## Ribosomal protein L19 (A0A9L0T8M5) in Equus caballus

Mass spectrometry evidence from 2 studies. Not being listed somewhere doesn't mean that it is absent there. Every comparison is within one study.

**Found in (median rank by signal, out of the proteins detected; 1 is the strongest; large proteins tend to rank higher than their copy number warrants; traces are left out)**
- articular cartilage | rank 260 of 3000 (1 study)
- deep digital flexor tendon | rank 1000 of 3900 (1 study)
- superficial digital flexor tendon | rank 1300 of 4600 (1 study)
- common digital extensor tendon | rank 1500 of 3800 (1 study)

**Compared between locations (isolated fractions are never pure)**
- deep digital flexor tendon vs common digital extensor tendon, in Equus caballus: 1.7x higher (n=19)